## Pulmonary artery plasma metabolites at peak exercise versus rest in people with connective tissue disease and suspected or confirmed pulmonary arterial hypertension

During exercise right heart catheterization on a cycle ergometer, plasma was collected from the pulmonary artery of adults with connective tissue disease and suspected or confirmed pulmonary arterial hypertension. Each person gave a sample at rest and another at symptom-limited peak exercise. Pulmonary artery blood is mixed venous blood returning from the whole body, so it reflects metabolism in exercising muscle as well as elsewhere.

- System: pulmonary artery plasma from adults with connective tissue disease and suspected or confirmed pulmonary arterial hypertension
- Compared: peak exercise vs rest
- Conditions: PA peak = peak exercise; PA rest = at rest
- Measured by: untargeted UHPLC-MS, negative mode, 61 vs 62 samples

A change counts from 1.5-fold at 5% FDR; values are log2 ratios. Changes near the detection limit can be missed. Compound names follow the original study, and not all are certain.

Of 65 compounds compared, 4 were higher and none lower in “PA peak” than in “PA rest”.

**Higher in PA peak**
- Lactic acid: +1.9, 61/61 agree
- Succinic acid: +1.2, 60/61 agree
- Pyruvic acid: +1.2, 61/61 agree
- Malic acid: +0.7, 53/61 agree

Metabolites that rise include lactate, pyruvate, succinate and malate: the end products of glycolysis together with TCA cycle intermediates, which working muscle releases when its demand for energy outstrips oxidative supply. The cohort has no healthy comparison group.